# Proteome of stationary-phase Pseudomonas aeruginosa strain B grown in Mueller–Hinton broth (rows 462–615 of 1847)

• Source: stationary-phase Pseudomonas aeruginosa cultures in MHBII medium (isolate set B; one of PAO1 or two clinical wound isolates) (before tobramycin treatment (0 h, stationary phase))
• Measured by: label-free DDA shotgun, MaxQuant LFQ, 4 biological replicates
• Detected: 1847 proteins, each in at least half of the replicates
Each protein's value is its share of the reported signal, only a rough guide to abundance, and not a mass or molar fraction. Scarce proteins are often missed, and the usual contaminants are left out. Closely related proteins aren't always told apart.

462. PA4463 Ribosome hibernation promoting factor [Q9HVV5]  0.035%
463. lysA Diaminopimelate decarboxylase [P19572]  0.035%
464. PA3295 Probable HIT family protein [Q9HYU8]  0.034%
465. PA4336 DJ-1/PfpI domain-containing protein [Q9HW65]  0.034%
466. fabY Beta-ketoacyl-[acyl-carrier-protein] synthase FabY [Q9HU15]  0.034%
467. PA1202 Probable hydrolase [Q9I4D6]  0.034%
468. PA4489 Alpha-2-macroglobulin homolog [Q9HVT2]  0.034%
469. PA1464 Probable purine-binding chemotaxis protein [G3XD72]  0.034%
470. oxyR OxyR [Q9HTL4]  0.034%
471. PA0317 D-2-hydroxyglutarate dehydrogenase [Q9I6H4]  0.034%
472. PA2554 Probable short-chain dehydrogenase [Q9I0T0]  0.034%
473. spoOJ Chromosome partitioning protein Spo0J [Q9HT12]  0.033%
474. PA3256 Probable oxidoreductase [Q9HYY4]  0.033%
475. folE2 GTP cyclohydrolase 1 2 [Q9I351]  0.033%
476. panB2 3-methyl-2-oxobutanoate hydroxymethyltransferase 2 [Q9HV70]  0.033%
477. coaD Phosphopantetheine adenylyltransferase [Q9I6D1]  0.033%
478. cysI Sulfite reductase [Q9I2Q7]  0.033%
479. glyA2 Serine hydroxymethyltransferase 2 [Q9I138]  0.033%
480. nadE NH(3)-dependent NAD(+) synthetase [Q9HUP3]  0.033%
481. argB Acetylglutamate kinase [Q9HTN2]  0.032%
482. fabZ 3-hydroxyacyl-[acyl-carrier-protein] dehydratase FabZ [Q9HXY7]  0.032%
483. glmM Phosphoglucosamine mutase [Q9HV50]  0.032%
484. fbp Fructose-1,6-bisphosphatase class 1 [Q9HU73]  0.032%
485. PA4633 Probable chemotaxis transducer [Q9HVF8]  0.032%
486. PA0747 Probable aldehyde dehydrogenase [Q9I5I2]  0.032%
487. cysA Sulfate/thiosulfate import ATP-binding protein CysA [Q9I6L0]  0.032%
488. topA DNA topoisomerase 1 [Q9HZJ5]  0.032%
489. iscS Cysteine desulfurase IscS [Q9HXI8]  0.032%
490. PA5232 Multidrug resistance protein MdtA-like alpha-helical hairpin domain-containing protein [Q9HTV8]  0.032%
491. pigA Heme oxygenase PigA [G3XCZ8]  0.031%
492. PA3332 Uncharacterized PhzA/B-like protein PA3332 [Q9HYR3]  0.031%
493. rhlE ATP-dependent RNA helicase RhlE [Q9I689]  0.031%
494. cysD Sulfate adenylyltransferase subunit 2 [O50273]  0.031%
495. ccoP1 Cbb3-type cytochrome c oxidase subunit [Q9I3G5]  0.031%
496. fabF1 3-oxoacyl-[acyl-carrier-protein] synthase 2 [G3XDA2]  0.031%
497. maiA Maleylacetoacetate isomerase [P57109]  0.031%
498. tyrS2 Tyrosine--tRNA ligase 2 [Q9I5Q3]  0.031%
499. hisS Histidine--tRNA ligase [Q9HXJ5]  0.031%
500. PA3848 C4-dicarboxylate ABC transporter substrate-binding protein [Q9HXF8]  0.031%
501. PA0506 Probable acyl-CoA dehydrogenase [Q9I612]  0.03%
502. dhcB DhcB, dehydrocarnitine CoA transferase, subunit B [Q9I2A9]  0.03%
503. fabD Malonyl CoA-acyl carrier protein transacylase [G3XCZ6]  0.03%
504. PA4786 Probable short-chain dehydrogenase [Q9HV22]  0.03%
505. PA5080 Proline iminopeptidase [Q9HUA3]  0.029%
506. ptsP Phosphoenolpyruvate-protein phosphotransferase PtsP [G3XD36]  0.029%
507. PA3356 GS catalytic domain-containing protein [Q9HYP0]  0.029%
508. PA5005 Probable carbamoyl transferase [Q9HUG0]  0.029%
509. aer Methyl-accepting chemotaxis protein Aer [Q9I3F6]  0.029%
510. gmhA Phosphoheptose isomerase [Q9HVZ0]  0.029%
511. gcvP1 Glycine dehydrogenase (decarboxylating) 1 [Q9I137]  0.029%
512. PA3533 Glutaredoxin [Q9HY77]  0.029%
513. bfrB Bacterioferritin BfrB [Q9HY79]  0.029%
514. asd Aspartate-semialdehyde dehydrogenase [Q51344]  0.028%
515. spuB Probable glutamine synthetase [Q9I6J3]  0.028%
516. PA0423 UPF0312 protein PA0423 [Q9I690]  0.028%
517. dksA RNA polymerase-binding transcription factor DksA [G3XD14]  0.028%
518. PA0250 CBS domain-containing protein [Q9I6N9]  0.028%
519. anr Transcriptional activator protein anr [P23926]  0.028%
520. PA2197 Enoyl reductase (ER) domain-containing protein [Q9I1S0]  0.028%
521. PA2573 Probable chemotaxis transducer [Q9I0R3]  0.028%
522. serC Phosphoserine aminotransferase [Q9HZ66]  0.028%
523. PA4218 Probable transporter [Q9HWG8]  0.028%
524. PA1127 Probable oxidoreductase [Q9I4K8]  0.027%
525. PA3017 Universal stress protein [Q9HZI9]  0.027%
526. ispB Octaprenyl-diphosphate synthase [Q9HVL5]  0.027%
527. speC Ornithine decarboxylase [Q9HVQ3]  0.027%
528. PA4907 Probable short-chain dehydrogenase [Q9HUQ6]  0.027%
529. cc4 Cytochrome c4 [P00106]  0.027%
530. trpS Tryptophan--tRNA ligase [Q9HVX6]  0.027%
531. PA1677 Isochorismatase-like domain-containing protein [Q9I348]  0.027%
532. uvrB UvrABC system protein B [P72174]  0.027%
533. PA1344 Probable short-chain dehydrogenase [Q9I400]  0.027%
534. hldE Bifunctional protein HldE [Q9HUG9]  0.026%
535. PA5150 Probable short-chain dehydrogenase [Q9HU34]  0.026%
536. PA2331 Alkyl hydroperoxide reductase AhpD [Q9I1E7]  0.026%
537. relA GTP pyrophosphokinase [Q9I524]  0.026%
538. PA1339 Amino acid ABC transporter ATP binding protein [Q9I405]  0.026%
539. kdsA 2-dehydro-3-deoxyphosphooctonate aldolase [Q9ZFK4]  0.026%
540. amgR DNA-binding dual transcriptional regulator OmpR [Q9HTY9]  0.026%
541. ubiB Probable protein kinase UbiB [Q9HUB8]  0.026%
542. minE Cell division topological specificity factor [Q9HYZ5]  0.026%
543. selD Selenide, water dikinase [Q9I383]  0.025%
544. purH Bifunctional purine biosynthesis protein PurH [Q9HUV9]  0.025%
545. PA5521 Probable short-chain dehydrogenase [Q9HT52]  0.025%
546. liuC Putative 3-methylglutaconyl-CoA hydratase [Q9I298]  0.025%
547. nrdJa Vitamin B12-dependent ribonucleotide reductase [Q9HT76]  0.025%
548. tolB Tol-Pal system protein TolB [P50601]  0.025%
549. tlpQ Methyl-accepting chemotaxis protein TlpQ [Q9I0I4]  0.025%
550. polA DNA polymerase I [Q9HT80]  0.025%
551. pmbA PmbA protein [Q9HVU9]  0.025%
552. adhC S-(hydroxymethyl)glutathione dehydrogenase [Q9HY01]  0.025%
553. ilvI Acetolactate synthase [Q9HVA0]  0.025%
554. PA4735 DUF748 domain-containing protein [Q9HV64]  0.025%
555. PA0434 TonB-dependent receptor [Q9I683]  0.025%
556. spuF Spermidine/putrescine import ATP-binding protein PotA [Q9I6I9]  0.025%
557. cpo Chloroperoxidase [Q9I0C5]  0.025%
558. pyrH Uridylate kinase [O82852]  0.025%
559. cbrB Two-component response regulator CbrB [Q9HV73]  0.025%
560. ilvD Dihydroxy-acid dehydratase [Q9I6E0]  0.025%
561. opmQ Pyoverdine export outer membrane protein OpmQ [Q9I189]  0.025%
562. PA4180 Probable acetolactate synthase large subunit [Q9HWK1]  0.024%
563. PA2504 Immunity protein Imm33 domain-containing protein [Q9I0X8]  0.024%
564. pctC Methyl-accepting chemotaxis protein PctC [Q9HW93]  0.024%
565. PA3225 Probable transcriptional regulator [Q9HZ15]  0.024%
566. mfd Transcription-repair-coupling factor [Q9HZK3]  0.024%
567. wspA Probable chemotaxis transducer [Q9HXT3]  0.024%
568. PA2953 Electron transfer flavoprotein-ubiquinone oxidoreductase [Q9HZP5]  0.024%
569. recA Protein RecA [P08280]  0.024%
570. PA0284 DUF2292 domain-containing protein [Q9I6K6]  0.024%
571. nqrA Na(+)-translocating NADH-quinone reductase subunit A [Q9HZK6]  0.024%
572. pvdL PvdL [Q9I157]  0.024%
573. pdhA Pyruvate dehydrogenase E1 component subunit alpha [Q9HYI8]  0.024%
574. uvrA UvrABC system protein A [Q9HWG0]  0.024%
575. phhA Phenylalanine-4-hydroxylase [P43334]  0.023%
576. rluB Ribosomal large subunit pseudouridine synthase B [Q9HZ55]  0.023%
577. roxR RoxR [Q9HVS8]  0.023%
578. PA0055 DUF1993 domain-containing protein [Q9I777]  0.023%
579. PA0959 HIT domain-containing protein [Q9I500]  0.023%
580. upp Uracil phosphoribosyltransferase [Q9HVE6]  0.023%
581. PA2542 Translocation and assembly module TamB C-terminal domain-containing protein [Q9I0U2]  0.023%
582. PA3455 Polyphosphate:AMP phosphotransferase [Q9HYF1]  0.023%
583. rpmE Large ribosomal subunit protein bL31 [Q9HUD0]  0.023%, found in 3 of 4
584. cspD Cold-shock protein CspD [Q9I0L6]  0.023%
585. pilT Type IV pilus retractation ATPase PilT [P24559]  0.023%
586. crc Catabolite repression control protein [G3XDB0]  0.022%
587. ltaE Low specificity L-threonine aldolase [Q9HTF1]  0.022%
588. PA3330 Probable short chain dehydrogenase [Q9HYR5]  0.022%
589. PA3716 WG repeat-containing protein [Q9HXS5]  0.022%
590. PA0587 UPF0229 protein PA0587 [Q9I5V0]  0.022%
591. hisD Histidinol dehydrogenase [Q9HVW9]  0.022%
592. trpE Anthranilate synthase component 1 [P20580]  0.022%
593. cpoB Cell division coordinator CpoB [G3XDB2]  0.022%
594. gcvT Aminomethyltransferase [Q9HTX5]  0.022%
595. sseA Probable 3-mercaptopyruvate sulfurtransferase [Q9I452]  0.022%
596. pyoS5 Pyocin S5 [Q9I4Y4]  0.022%
597. PA3568 Uncharacterized protein PA3568 [P28812]  0.022%
598. proA Gamma-glutamyl phosphate reductase [Q9HX20]  0.022%
599. gpmI 2,3-bisphosphoglycerate-independent phosphoglycerate mutase [Q9HU53]  0.021%
600. PA4675 Probable TonB-dependent receptor [Q9HVC0]  0.021%
601. PA0449 HotDog ACOT-type domain-containing protein [Q9I669]  0.021%
602. PA5037 SPOR domain-containing protein [Q9HUD4]  0.021%
603. PA5076 Probable binding protein component of ABC transporter [Q9HUA7]  0.021%
604. pyrD Dihydroorotate dehydrogenase (quinone) [Q9HZF8]  0.021%
605. rmlD dTDP-4-dehydrorhamnose reductase [Q9HU23]  0.021%
606. PA4015 MaoC-like domain-containing protein [Q9HX12]  0.021%
607. rpmD Large ribosomal subunit protein uL30 [Q9HWF3]  0.02%
608. PA3415 Dihydrolipoamide acetyltransferase component of pyruvate dehydrogenase complex [Q9HYJ0]  0.02%
609. PA4328 UspA domain-containing protein [Q9HW73]  0.02%
610. PA4715 Probable aminotransferase [Q9HV83]  0.02%
611. rhlB ATP-dependent RNA helicase RhlB [Q9HXE5]  0.02%
612. pta Phosphate acetyltransferase [Q9I5A5]  0.02%
613. yfiB Outer-membrane lipoprotein YfiB [Q9I4L6]  0.02%
614. pilH Protein PilH [P43501]  0.02%
615. fpvB Second ferric pyoverdine receptor FpvB [Q9HWL3]  0.02%